== Equus caballus GGT5, Gamma-glutamyltransferase 5 [A0A9L0RLZ1] ==

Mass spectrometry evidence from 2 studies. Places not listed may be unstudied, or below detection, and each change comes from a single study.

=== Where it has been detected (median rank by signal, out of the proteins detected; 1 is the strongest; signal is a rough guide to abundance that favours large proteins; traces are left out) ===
- common digital extensor tendon — #720 of 3800 (1 study)
- superficial digital flexor tendon — #930 of 4600 (1 study)
- deep digital flexor tendon — #1100 of 3900 (1 study)
- endometrium — #840 of 2000 (1 study)

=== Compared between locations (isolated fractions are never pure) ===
- Equus caballus | deep digital flexor tendon vs common digital extensor tendon | 1.5x lower (n=19)